## Mus musculus Ttll10 (Protein polyglycylase TTLL10)

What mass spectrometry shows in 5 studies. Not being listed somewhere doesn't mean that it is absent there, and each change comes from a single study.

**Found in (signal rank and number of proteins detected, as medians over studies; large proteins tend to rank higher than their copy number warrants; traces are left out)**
testis — #4000 of 7200 (2 studies, 4000 to 4100)
round spermatids — #3600 of 5200 (1 study)

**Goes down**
testes of adult mice | Mov10l1 conditional knockout vs littermate control | quantified only in Control (n=5)
testis of six-week-old male C57 mice | NHWD870 (4 mg/kg, 3 weeks) vs untreated | 1.4× (n=3)